## VIT_04s0008g00830, NADH:ubiquinone oxidoreductase-like 20kDa subunit domain-containing protein in Vitis vinifera [F6H393]

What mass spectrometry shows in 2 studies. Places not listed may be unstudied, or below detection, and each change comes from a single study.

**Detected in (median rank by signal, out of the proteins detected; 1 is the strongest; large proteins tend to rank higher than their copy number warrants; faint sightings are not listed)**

- berry skin (Vitis vinifera with Vitis berlandieri with Vitis riparia)  #670 of 1000 (1 study)
- berry skin  #700 of 1000 (1 study)
- leaf petiole (Vitis vinifera with Grapevine red blotch virus)  #1500 of 4000 (1 study)
- leaf (Vitis vinifera with Grapevine red blotch virus)  #1300 of 2400 (1 study)
- leaf  #1300 of 2300 (1 study)
- young leaf  #1400 of 2400 (1 study)
- young leaf (Vitis vinifera with Grapevine red blotch virus)  #1400 of 2400 (1 study)
- leaf petiole  #2000 of 3900 (1 study)